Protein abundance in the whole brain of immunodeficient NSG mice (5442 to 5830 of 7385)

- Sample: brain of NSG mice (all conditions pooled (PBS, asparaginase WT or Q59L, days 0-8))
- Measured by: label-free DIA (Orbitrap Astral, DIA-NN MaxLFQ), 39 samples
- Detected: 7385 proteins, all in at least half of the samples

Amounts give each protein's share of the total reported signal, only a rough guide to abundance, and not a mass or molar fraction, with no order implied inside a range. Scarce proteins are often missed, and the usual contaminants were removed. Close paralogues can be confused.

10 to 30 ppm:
- Abca7
- Abca9
- Acot8
- Acss3
- Acvr1b
- Adhfe1
- Agbl4
- Ago3
- Ahsp
- Akap13
- Akap6
- Alg8
- Angel2
- Ankhd1
- Ankrd28
- Ano6
- Aox1
- Ap4e1
- Arhgef26
- Arhgef40
- Arrb2
- Asah2
- Atg2a
- Atg4b
- Atn1
- Atp11b
- Atp6v0a2
- Atpaf2
- Atrn
- Atxn1
- Atxn3
- AW551984
- Axl
- B3galt6
- Bbox1
- Bbs2
- Bcl11a
- Brd2
- Brd3
- Brd8
- Btf3l4
- Bub1b
- C2cd2
- C7
- Cacna1g
- Cacna1i
- Camlg
- Cand2
- Cavin3
- Cbln4
- Ccdc141
- Cd109
- Cd99l2
- Cdc34
- Cdc40
- Cdh18
- Cdh20
- Cdh6
- Celsr2
- Cep41
- Cep76
- Chd5
- Chd8
- Chlsn
- Chuk
- Cln8
- Cnot10
- Cobl
- Col11a2
- Colgalt1
- Cpn2
- Crabp1
- Creb1
- Creld2
- Crh
- Crlf3
- Cstpp1
- Ctu2
- Cul7
- Cul9
- Cwf19l1
- Cyb5d2
- Cyp2s1
- Cyp7b1
- Dab2
- Dcaf6
- Dchs1
- Ddx39a
- Dennd5a
- Dennd6a
- Deptor
- Dhtkd1
- Dhx16
- Dhx57
- Dido1
- Dis3
- Dlc1
- Dmap1
- Dnaaf10
- Dpcd
- Dvl1
- Dzip3
- Efhd1
- Ehbp1l1
- Eif4e2
- Eif4ebp2
- Enpp4
- Ep300
- Epb41l4b
- Epha7
- Ephb1
- Erbb4
- Erich5
- Erlec1
- Etnk1
- Exd2
- Exosc8
- Fam133b
- Fam217b
- Fars2
- Fbxo21
- Fbxo42
- Fbxo6
- Fer
- Fitm2
- Flrt1
- Flrt3
- Foxk1
- Frg1
- Frs3
- Galnt1
- Gan
- Gas6
- Glipr2
- Glmp
- Gnpnat1
- Gon4l
- Gpatch11
- Gpr89
- Gprc5b
- Gpx7
- Grb14
- Grid2ip
- Grwd1
- Gstm4
- Hdac3
- Heatr1
- Hook1
- Hs2st1
- Hykk
- Ift74
- Igf1r
- Igfbp7
- Il6st
- Inpp5d
- Ints1
- Ints9
- Ipo13
- Irs1
- Itgb2
- Itpr2
- Ivns1abp
- Jakmip2
- Kbtbd3
- Kcnh1
- Kctd17
- Kdm3b
- Kiaa0319l
- Kirrel3
- Kndc1
- Ksr2
- Lancl3
- Las1l
- Lbhd2
- Lbr
- Leo1
- Lgmn
- Lig3
- Lingo2
- Lmcd1
- Lmf2
- Lmln
- Lmtk2
- Lpcat1
- Lpin2
- Lrrc20
- Lrrc8b
- Lrrc8d
- Lss
- Lzts1
- Man1b1
- Man2a2
- Map3k7
- Mapda
- Mapk12
- Max
- Mcur1
- Med1
- Mef2a
- Mettl16
- Mib2
- Micall1
- Miga1
- Mme
- Mroh1
- Mrpl16
- Mrpl34
- Mrps11
- Msh6
- Mtus2
- Mul1
- Nacc1
- Naglu
- Ncbp3
- Ncoa2
- Ncor1
- Ncor2
- Necab1
- Neto1
- Neto2
- Nfkb1
- Nfxl1
- Nhsl3
- Nicn1
- Nipbl
- Nop2
- Nprl3
- Nrbf2
- Ntan1
- Nup188
- Nyap1
- Otud4
- P2ry1
- Pafah2
- Pak1ip1
- Pank1
- Papola
- Parp12
- Pcdhgb7
- Pcna
- Pcyt1b
- Pdlim2
- Pex1
- Pex11b
- Phax
- Phf14
- Phf3
- Phospho2
- Pip5k1b
- Pld1
- Pld4
- Plekhf2
- Plekhg5
- Plod3
- Plpp7
- Plxna3
- Pm20d1
- Pold2
- Ppp4r2
- Prkcz
- Prorsd1
- Prpf38a
- Prpf39
- Ptdss2
- Ptgr1
- Ptpn2
- Ptpn3
- Ptpn6
- Ptprr
- Ptprt
- Pum2
- Pwp1
- Q6PIU9 Uncharacterized protein FLJ45252 homolog
- Q8C5K5 Uncharacterized protein CXorf38 homolog
- Q8K207 Uncharacterized protein C1orf21 homolog
- Q9CWB7 Glutaredoxin-like protein C5orf63 homolog
- Q9CWU4 UPF0690 protein C1orf52 homolog
- Q9D937 Uncharacterized protein C11orf98 homolog
- Qtrt2
- R3hcc1
- R3hdm2
- Rab11fip1
- Rab34
- Rab37
- Rabl2
- Ralb
- Ranbp10
- Rb1cc1
- Rcbtb1
- Rcor1
- Recql
- Reep6
- Rem2
- Retsat
- Rfc2
- Rigi
- Rims4
- Rnf187
- Rpl34
- Rps19bp1
- Rrp9
- Rrs1
- Rsl1d1
- Rsph1
- Rtn4r
- Rtn4rl1
- Samd4b
- Sap130
- Sbf2
- Scaf11
- Sde2
- Sdsl
- Sgpp1
- Sh3pxd2b
- Shc2
- Sipa1l2
- Slc12a6
- Slc25a16
- Slc25a21
- Slc27a2
- Slc30a5
- Slco1c1
- Smarcd3
- Smg6
- Smg7
- Smpd4
- Smug1
- Snx29
- Sos2
- Sowahc
- Spock1
- Srek1
- Srsf9
- St8sia3
- Stag2
- Stk38
- Stmn4
- Sult1e1
- Surf1
- Syne2
- Synj2
- Syt13
- Sytl2
- Sytl5
- Tbc1d1
- Tbc1d22a
- Tbc1d8b
- Tcf20
- Tex10
- Tfcp2
- Tgoln2
- Thbs4
- Thoc3
- Thoc6
- Thyn1
- Tlcd3b
- Tmem132e
- Tmem143
- Tmem175
- Tmem41a
- Tmem63c
- Tmem94
- Tnip1
- Tpk1
- Trabd
- Trak1
- Trh
- Trim33
- Trim36
- Trip10
- Trmt112
- Tspan14
- Tubal3
- Ubr3
- Uggt2
- Ugt1a6
- Use1
- Usp33
- Vamp3
- Wdr4
- Xpr1
- Xrcc4
- Xxylt1
- Zbtb20
- Zdhhc20
- Zmym3
- Znf598
- Zng1
- Zw10